3,4-Dihydroxyphenylacetic acid

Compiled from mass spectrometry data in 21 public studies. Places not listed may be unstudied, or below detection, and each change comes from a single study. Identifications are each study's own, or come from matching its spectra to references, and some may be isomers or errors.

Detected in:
  urine (Homo sapiens): 4 studies
  feces (Homo sapiens): 2 studies
  liver (Mus musculus): 2 studies
  ileum (Canis lupus familiaris): 1 study
  colon (Canis lupus familiaris): 1 study
  rectum (Canis lupus familiaris): 1 study
  blood serum (Canis lupus familiaris): 1 study
  root (Cynodon transvaalensis with Belonolaimus longicaudatus): 1 study
  larva (Danio rerio): 1 study
  feces (Felis catus): 1 study
  pancreas (Homo sapiens): 1 study
  blood plasma (Homo sapiens): 1 study
  jejunum lumen (Homo sapiens): 1 study
  intestinal lumen (Homo sapiens): 1 study
  stool (Homo sapiens): 1 study
  kidney cortex (Mus musculus): 1 study
  cerebrospinal fluid (Mus musculus): 1 study
  kidney (Mus musculus): 1 study
  blood plasma (Mus musculus): 1 study
  urine (Rattus norvegicus): 1 study
  endosperm (Zea mays): 1 study

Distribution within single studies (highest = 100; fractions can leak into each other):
  Canis lupus familiaris: rectum 100, colon 23, ileum 12, duodenum 7

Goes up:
  6 months vs 2.5 months of age [feces of children]: 7× (n=192)
  Cox10 knockout vs Cox10 floxed control [liver of adult mice with AAV-mediated hepatocyte Cox10 deletion or floxed controls]: 1.8× (n=5)

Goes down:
  clindamycin with placebo (end of 21-day treatment) vs baseline [feces of healthy adult domestic shorthair research cats]: 2.7× (n=4)
  30 months vs 14 months of age [feces of children]: 3.3× (n=146)
  last week before death vs more than 12 weeks before death [urine of patients with lung cancer]: 1.7× (n=26)

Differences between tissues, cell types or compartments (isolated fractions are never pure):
  colon vs ileum [intestinal contents of healthy adult dogs]: 4× higher (n=6)